# BP3411 Xaa-Pro aminopeptidase, Bordetella pertussis

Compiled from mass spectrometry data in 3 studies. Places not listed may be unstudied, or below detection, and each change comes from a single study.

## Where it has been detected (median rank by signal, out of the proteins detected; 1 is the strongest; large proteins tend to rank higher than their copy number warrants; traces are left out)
cultured cells [no. 1200 of 1900 (2 studies, 820 to 1600)]

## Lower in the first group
hfq deletion vs wild type, both in iron-replete medium [Bordetella pertussis Tohama I cultured in Steiner-Scholte medium]: quantified only in WT iron-replete (n=4)
iron-depleted vs iron-replete medium, wild type [Bordetella pertussis Tohama I cultured in Steiner-Scholte medium]: quantified only in WT iron-replete (n=4)